**Rattus norvegicus Stra6 – Receptor for retinol uptake STRA6**

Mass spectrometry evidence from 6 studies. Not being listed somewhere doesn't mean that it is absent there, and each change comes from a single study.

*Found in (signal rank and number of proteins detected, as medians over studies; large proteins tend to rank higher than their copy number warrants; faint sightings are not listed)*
neurointermediate lobe of pituitary | rank 2700 of 7400 (2 studies, 2500 to 2900)
kidney tubules | rank 2900 of 5900 (1 study)
glomerulus | rank 3900 of 6200 (1 study)
kidney | rank 4800 of 7600 (2 studies, 4500 to 5100)
heart primordium | rank 4800 of 7200 (1 study)